Rattus norvegicus Rmc1 Regulator of MON1-CCZ1 [Q5PPI8]

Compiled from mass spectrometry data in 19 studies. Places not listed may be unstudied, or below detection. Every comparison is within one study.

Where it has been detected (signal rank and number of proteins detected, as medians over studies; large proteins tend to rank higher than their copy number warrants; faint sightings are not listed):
• biotube graft [no. 920 of 1600 (1 study)]
• bone marrow mesenchymal stromal cells [no. 2600 of 7300 (1 study)]
• cultured neuronal cells [no. 2800 of 6300 (1 study)]
• brain [no. 2700 of 5700 (2 studies, 2000 to 3500)]
• submandibular gland [no. 2500 of 4700 (1 study)]
• neurointermediate lobe of pituitary [no. 3200 of 7000 (1 study)]
• frontal cortex [no. 3100 of 5800 (2 studies, 2900 to 3400)]
• spinal cord [no. 3900 of 6700 (2 studies, 3500 to 4300)]
• kidney [no. 4200 of 7600 (2 studies, 4200 to 4300)]
• trigeminal ganglion [no. 3400 of 4800 (1 study)]
• INS-1E cells [no. 5000 of 10000 (1 study)]
• heart [no. 3800 of 5700 (2 studies, 3100 to 4600)]
• NR8383 cells [no. 4000 of 6000 (1 study)]
• hippocampus [no. 5300 of 8500 (2 studies, 5200 to 5400)]

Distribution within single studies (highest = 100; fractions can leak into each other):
• fractions of INS-1E cells: cytoplasm 100, whole 31, membranes 27, nucleus 10

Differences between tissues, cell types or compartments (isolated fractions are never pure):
• Rattus norvegicus INS-1E cells | cytoplasm vs total lysate | 2.3x higher (n=3)
• Rattus norvegicus INS-1E cells | nucleus vs total lysate | 3.1x lower (n=3)